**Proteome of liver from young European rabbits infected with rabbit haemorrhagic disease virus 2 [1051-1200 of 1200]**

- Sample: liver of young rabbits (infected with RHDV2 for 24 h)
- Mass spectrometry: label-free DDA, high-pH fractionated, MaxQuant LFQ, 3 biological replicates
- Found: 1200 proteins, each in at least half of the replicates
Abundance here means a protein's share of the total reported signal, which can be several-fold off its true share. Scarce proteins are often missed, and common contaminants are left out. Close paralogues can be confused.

- BBOX1, Gamma-butyrobetaine hydroxylase [G1U033]  7.9 ppm
- WBP11, WW domain binding protein 11 [G1TD61]  7.8 ppm, seen in 2 of 3
- VWA8, von Willebrand factor A domain containing 8 [A0A5F9D324]  7.8 ppm, seen in 2 of 3
- G1SM14, MLX interacting protein like  7.8 ppm, seen in 2 of 3
- CROT, Carnitine O-octanoyltransferase [A0A5F9C946]  7.7 ppm, seen in 2 of 3
- ST6GAL1, ST6 beta-galactoside alpha-2,6-sialyltransferase 1 [G1THQ5]  7.6 ppm, seen in 2 of 3
- FBXO7, F-box protein 7 [G1SUV8]  7.6 ppm, seen in 2 of 3
- SNRNP200, Small nuclear ribonucleoprotein U5 subunit 200 [G1SY30]  7.5 ppm
- MYO1E, Myosin IE [G1TAB8]  7.4 ppm, seen in 2 of 3
- SFXN2, Sideroflexin 2 [A0A5F9CRH7]  7.4 ppm, seen in 2 of 3
- TXNDC5, Thioredoxin domain containing 5 [G1TIZ5]  7.4 ppm, seen in 2 of 3
- RPF1, Brix domain-containing protein [G1T849]  7.3 ppm
- TSR1, TSR1 ribosome maturation factor [G1TXB8]  7.3 ppm
- TUBA4A, Tubulin alpha chain [G1TR82]  7.3 ppm, seen in 2 of 3
- CYP51A1, Cytochrome P450 family 51 subfamily A member 1 [G1SM08]  7.2 ppm
- UBE2O, Ubiquitin conjugating enzyme E2 O [G1U3G0]  7.2 ppm
- OAS2, 2-5 oligoadenylate synthase [G1TAA7]  7.2 ppm, seen in 2 of 3
- STAU2, Staufen double-stranded RNA binding protein 2 [A0A5F9C8W3]  7.2 ppm, seen in 2 of 3
- KTN1, Kinectin 1 [A0A5F9C177]  7.1 ppm, seen in 2 of 3
- MRPS5, Mitochondrial ribosomal protein S5 [A0A5F9DBC4]  7.1 ppm, seen in 2 of 3
- IARS1, Isoleucyl-tRNA synthetase [G1TCK9]  7.1 ppm
- PRPF6, PRP6 homolog [G1T6T8]  7 ppm, seen in 2 of 3
- ACSF2, Acyl-CoA synthetase family member 2 [A0A5F9C6N9]  6.9 ppm, seen in 2 of 3
- G1TVH4, Endostatin domain-containing protein  6.9 ppm, seen in 2 of 3
- LMNA, Lamin A/C [U3KNJ6]  6.8 ppm, seen in 2 of 3
- EPX, Eosinophil peroxidase [G1SYD4]  6.8 ppm, seen in 2 of 3
- CTNND1, Catenin delta 1 [A0A5F9CR86]  6.7 ppm, seen in 2 of 3
- NHLRC2, NHL repeat containing 2 [G1SMT7]  6.7 ppm
- C5, Complement C5 [G1SPF9]  6.7 ppm, seen in 2 of 3
- SRPK2, SRSF protein kinase 2 [A0A5F9C9G4]  6.6 ppm, seen in 2 of 3
- SIRT2, Sirtuin 2 [G1TWQ3]  6.5 ppm, seen in 2 of 3
- RBKS, Ribokinase [A0A5F9DV82]  6.5 ppm, seen in 2 of 3
- TUT7, Terminal uridylyl transferase 7 [A0A5F9CLF4]  6.5 ppm
- CAMKK2, Calcium/calmodulin dependent protein kinase kinase 2 [A0A5F9DBX7]  6.4 ppm, seen in 2 of 3
- NEMF, Nuclear export mediator factor [A0A5F9CDN5]  6.4 ppm, seen in 2 of 3
- G1SW32, RNA helicase  6.4 ppm, seen in 2 of 3
- PPP6C, Serine/threonine-protein phosphatase [G1SX32]  6.3 ppm, seen in 2 of 3
- LOC100344518, MFS domain-containing protein [G1T3I7]  6.3 ppm, seen in 2 of 3
- EPB41L2, Erythrocyte membrane protein band 4.1 like 2 [A0A5F9CQI6]  6.2 ppm
- MAP7, Microtubule associated protein 7 [A0A5F9DQ99]  6.2 ppm, seen in 2 of 3
- COBLL1, Cordon-bleu WH2 repeat protein like 1 [A0A5F9D8P2]  6.1 ppm, seen in 2 of 3
- BZW2, Basic leucine zipper and W2 domains 2 [A0A5F9CCX8]  6.1 ppm
- KMO, Kynurenine 3-monooxygenase [A0A5F9CW79]  6.1 ppm, seen in 2 of 3
- SCFD1, Sec1 family domain containing 1 [G1STX3]  5.9 ppm, seen in 2 of 3
- FAM98B, Family with sequence similarity 98 member B [G1SG42]  5.9 ppm
- GCN1, GCN1 activator of EIF2AK4 [A0A5F9CUN1]  5.9 ppm
- NUMA1, Nuclear mitotic apparatus protein 1 [A0A5F9CST3]  5.7 ppm, seen in 2 of 3
- USP9X, Ubiquitinyl hydrolase 1 [A0A5F9DKA9]  5.7 ppm
- PLAA, Phospholipase A2 activating protein [G1T9I3]  5.7 ppm, seen in 2 of 3
- U3KNS5, Cytosolic purine 5'-nucleotidase  5.7 ppm, seen in 2 of 3
- G1SCW7, ATP-binding cassette sub-family F member 2  5.7 ppm
- SEC22B, SEC22 homolog B, vesicle trafficking protein (gene/pseudogene) [A0A5F9D8H3]  5.5 ppm, seen in 2 of 3
- LPP, LIM domain containing preferred translocation partner in lipoma [G1T1X2]  5.5 ppm, seen in 2 of 3
- G1SQU4, WH2 domain-containing protein  5.5 ppm, seen in 2 of 3
- CLPB, ClpB homolog, mitochondrial AAA ATPase chaperonin [A0A5F9CXC5]  5.4 ppm, seen in 2 of 3
- ARHGAP1, Rho GTPase activating protein 1 [G1TB18]  5.4 ppm, seen in 2 of 3
- FTSJ3, pre-rRNA processing protein FTSJ3 [G1SLJ8]  5.3 ppm
- PRMT1, Protein arginine methyltransferase 1 [A0A5F9C2Q1]  5.2 ppm
- APOOL, MICOS complex subunit [A0A5F9C0X6]  5.2 ppm, seen in 2 of 3
- SLK, Non-specific serine/threonine protein kinase [A0A5F9D636]  5.2 ppm, seen in 2 of 3
- GSK3B, Glycogen synthase kinase-3 beta [A0A5F9DFZ1]  5.1 ppm
- NR3C1, Glucocorticoid receptor [P59667]  5.1 ppm, seen in 2 of 3
- NRDC, Nardilysin convertase [A0A5F9D8A2]  5 ppm
- YWHAB, Tyrosine 3-monooxygenase/tryptophan 5-monooxygenase activation protein beta [G1SIT9]  5 ppm, seen in 2 of 3
- SCAF11, SR-related CTD associated factor 11 [A0A5F9DRJ3]  5 ppm, seen in 2 of 3
- INMT, Indolethylamine N-methyltransferase [O97972]  5 ppm
- A0A5F9CG95, Complement factor H  5 ppm, seen in 2 of 3
- OASL, 2-5-oligoadenylate synthetase like [U3KP30]  4.9 ppm, seen in 2 of 3
- A0A5F9CB74, Large ribosomal subunit protein bL20m  4.9 ppm, seen in 2 of 3
- COQ8A, Atypical kinase COQ8A, mitochondrial [A0A5F9CPJ6]  4.8 ppm, seen in 2 of 3
- G1SL97, PUM-HD domain-containing protein  4.7 ppm
- NUCKS1, Nuclear casein kinase and cyclin dependent kinase substrate 1 [G1TJP8]  4.6 ppm, seen in 2 of 3
- TRMT1, tRNA (guanine(26)-N(2))-dimethyltransferase [A0A5F9D7B6]  4.6 ppm, seen in 2 of 3
- ZC3HAV1, Poly [ADP-ribose] polymerase [G1TEP1]  4.5 ppm, seen in 2 of 3
- F5, Coagulation factor V [A0A5F9DND9]  4.5 ppm, seen in 2 of 3
- VRK3, VRK serine/threonine kinase 3 [G1TK15]  4.4 ppm
- A0A5F9C4J3, VWFA domain-containing protein  4.3 ppm, seen in 2 of 3
- EFL1, Elongation factor like GTPase 1 [A0A5F9DRP1]  4.3 ppm, seen in 2 of 3
- POSTN, Periostin [A0A5F9CJC8]  4.2 ppm, seen in 2 of 3
- DCTN4, Dynactin subunit 4 [A0A5F9DRG0]  4.2 ppm, seen in 2 of 3
- LIG3, DNA ligase [A0A5F9DLK1]  4.2 ppm, seen in 2 of 3
- RHOG, Ras homolog family member G [G1TE13]  4.2 ppm
- FXR2, FMR1 autosomal homolog 2 [G1SZ72]  4.2 ppm, seen in 2 of 3
- USP14, Ubiquitin carboxyl-terminal hydrolase 14 [P40826]  4.1 ppm, seen in 2 of 3
- LBHD1, LBH domain containing 1 [A0A5F9DQF7]  4.1 ppm
- CHUK, Component of inhibitor of nuclear factor kappa B kinase complex [G1T4S7]  4.1 ppm, seen in 2 of 3
- UBA3, NEDD8-activating enzyme E1 catalytic subunit [A0A5F9D693]  4.1 ppm, seen in 2 of 3
- ASAH1, N-acylsphingosine amidohydrolase 1 [A0A5F9CFF7]  4 ppm, seen in 2 of 3
- WARS2, Tryptophanyl-tRNA synthetase [G1T330]  4 ppm, seen in 2 of 3
- A0A5F9CEW8, LUC7 like 2, pre-mRNA splicing factor  4 ppm, seen in 2 of 3
- AARSD1, AA_TRNA_LIGASE_II_ALA domain-containing protein [G1TF82]  3.8 ppm
- PGM5, Phosphoglucomutase 5 [A0A5F9DUG2]  3.7 ppm, seen in 2 of 3
- DYNC1I2, Dynein cytoplasmic 1 intermediate chain 2 [G1SY84]  3.7 ppm, seen in 2 of 3
- IDE, Insulin degrading enzyme [A0A5F9C9H6]  3.7 ppm, seen in 2 of 3
- UBA2, Ubiquitin like modifier activating enzyme 2 [G1SFH6]  3.7 ppm, seen in 2 of 3
- TDO2, Tryptophan 2,3-dioxygenase [G1T9H1]  3.6 ppm, seen in 2 of 3
- G1TVG8, Progesterone receptor membrane component 2  3.6 ppm, seen in 2 of 3
- SMC3, Structural maintenance of chromosomes protein [G1T0Q6]  3.5 ppm, seen in 2 of 3
- MPP6, Membrane palmitoylated protein 6 [A0A5F9D4R9]  3.5 ppm, seen in 2 of 3
- ARL6IP5, PRA1 family protein [A0A5F9DBU5]  3.4 ppm, seen in 2 of 3
- TCOF1, Treacle ribosome biogenesis factor 1 [A0A5F9D092]  3.4 ppm, seen in 2 of 3
- TWF1, Twinfilin actin binding protein 1 [A0A5F9DKA5]  3.4 ppm, seen in 2 of 3
- C19orf54, Chromosome 19 open reading frame 54 [G1SXZ6]  3.4 ppm
- NUFIP2, Nuclear FMR1 interacting protein 2 [G1TBQ5]  3.3 ppm, seen in 2 of 3
- C6, Complement component C6 [A0A5F9DR45]  3.3 ppm, seen in 2 of 3
- STXBP2, Syntaxin binding protein 2 [G1SYM2]  3.3 ppm, seen in 2 of 3
- SSRP1, FACT complex subunit SSRP1 [U3KLV2]  3.3 ppm, seen in 2 of 3
- YARS1, Tyrosine--tRNA ligase [G1SYD3]  3.3 ppm, seen in 2 of 3
- UBR4, Ubiquitin protein ligase E3 component n-recognin 4 [G1SCY3]  3.3 ppm
- GSDME, Gasdermin E [A0A5F9DV79]  3.2 ppm, seen in 2 of 3
- GORASP2, Golgi reassembly stacking protein 2 [A0A5F9DBR0]  3.2 ppm, seen in 2 of 3
- ESRP2, Epithelial splicing regulatory protein 2 [G1SF15]  3.2 ppm, seen in 2 of 3
- A0A5F9D7Z3, DnaJ homolog subfamily A member 3, mitochondrial  3.2 ppm, seen in 2 of 3
- OXSM, 3-oxoacyl-[acyl-carrier-protein] synthase, mitochondrial [G1T9A9]  3.1 ppm
- CALD1, Uncharacterized protein [G1SUI9]  3 ppm, seen in 2 of 3
- IFIT3, Interferon induced protein with tetratricopeptide repeats 3 [A0A5F9C8G4]  3 ppm, seen in 2 of 3
- KPNA3, Importin subunit alpha [A0A5F9CDY2]  3 ppm, seen in 2 of 3
- CTPS2, CTP synthase [G1SI74]  2.9 ppm, seen in 2 of 3
- ATP1B1, Sodium/potassium-transporting ATPase subunit beta-1 [Q9TT37]  2.9 ppm, seen in 2 of 3
- ROCK2, Non-specific serine/threonine protein kinase [A0A5F9C176]  2.8 ppm, seen in 2 of 3
- RRP12, Ribosomal RNA processing 12 homolog [A0A5F9C4Q0]  2.8 ppm, seen in 2 of 3
- G1SZJ4, WD_REPEATS_REGION domain-containing protein  2.7 ppm, seen in 2 of 3
- PMPCB, Mitochondrial-processing peptidase subunit beta [G1SYT7]  2.7 ppm, seen in 2 of 3
- STIP1, Stress induced phosphoprotein 1 [G1TAF8]  2.6 ppm, seen in 2 of 3
- YWHAZ, Tyrosine 3-monooxygenase/tryptophan 5-monooxygenase activation protein zeta [A0A5F9C4B7]  2.5 ppm, seen in 2 of 3
- HDGF, Heparin binding growth factor [G1SZR8]  2.3 ppm, seen in 2 of 3
- A0A5F9CFW9, Asp-B-Hydro_N domain-containing protein  2.3 ppm, seen in 2 of 3
- CASP7, Caspase 7 [G1T0H6]  2.2 ppm, seen in 2 of 3
- CHD4, DNA helicase [A0A5F9DFK3]  2.2 ppm
- G1TKL2, EF-hand domain-containing protein  2.1 ppm, seen in 2 of 3
- PPP4C, Serine/threonine-protein phosphatase 4 catalytic subunit [P11084]  2.1 ppm, seen in 2 of 3
- AS3MT, Arsenite methyltransferase [A0A5F9DUR7]  1.9 ppm, seen in 2 of 3
- RAD21, RAD21 cohesin complex component [G1SHV3]  1.7 ppm, seen in 2 of 3
- PRPF4, Pre-mRNA processing factor 4 [G1SN37]  1.7 ppm, seen in 2 of 3
- CUL1, Cullin 1 [G1SHS4]  1.7 ppm, seen in 2 of 3
- SMARCA2, SWI/SNF related, matrix associated, actin dependent regulator of chromatin, subfamily a, member 2 [A0A5F9DTN8]  1.7 ppm, seen in 2 of 3
- LARP7, La ribonucleoprotein domain family member 7 [G1SSB3]  1.5 ppm, seen in 2 of 3
- CCDC134, Coiled-coil domain containing 134 [G1T587]  1.4 ppm, seen in 2 of 3
- PTPN6, Protein-tyrosine-phosphatase [U3KNR9]  1.4 ppm, seen in 2 of 3
- MTREX, Mtr4 exosome RNA helicase [A0A5F9DP64]  1.4 ppm, seen in 2 of 3
- CARMIL1, Capping protein regulator and myosin 1 linker 1 [A0A5F9CW89]  1.3 ppm, seen in 2 of 3
- SH2D4A, SH2 domain containing 4A [A0A5F9C319]  1.3 ppm, seen in 2 of 3
- PPP6R3, Protein phosphatase 6 regulatory subunit 3 [A0A5F9CFL5]  1.2 ppm, seen in 2 of 3
- RCC1L, RCC1 like [A0A5F9DC40]  1.1 ppm, seen in 2 of 3
- CUL4B, Cullin 4B [A0A5F9D3K0]  1.1 ppm, seen in 2 of 3
- USP19, Ubiquitin specific peptidase 19 [A0A5F9D7V2]  1.1 ppm, seen in 2 of 3
- NXF1, Nuclear RNA export factor 1 [A0A5F9DIY0]  0.88 ppm, seen in 2 of 3
- G1T047, Uncharacterized protein  0.73 ppm, seen in 2 of 3
- SNX6, Sorting nexin [A0A5F9DIW3]  0.52 ppm, seen in 2 of 3
- SPTA1, Spectrin alpha, erythrocytic 1 [G1STR7]  0.21 ppm, seen in 2 of 3